Caenorhabditis elegans nhr-46 – Nuclear Hormone Receptor family

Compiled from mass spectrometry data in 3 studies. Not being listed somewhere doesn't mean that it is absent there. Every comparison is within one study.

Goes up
  whole Caenorhabditis elegans worms | ufd-3 mutant vs wild type | 1.7× (n=3)

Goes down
  whole L1 larvae of Caenorhabditis elegans (wild type N2) | UV-B (60 mJ/cm2, 6 h) vs mock treatment | 1.6× (n=5)

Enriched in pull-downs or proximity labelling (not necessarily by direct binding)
  streptavidin pull-downs of biotinylated proteins from whole Caenorhabditis elegans animals | DAF-16::TurboID pull-down vs control line pull-down, wild-type background | quantified only in DAF-16 wild type (n=3)
  streptavidin pull-downs of biotinylated proteins from whole Caenorhabditis elegans animals | DAF-16::TurboID pull-down in daf-2(e1370) vs control line pull-down | quantified only in DAF-16 daf-2 (n=3)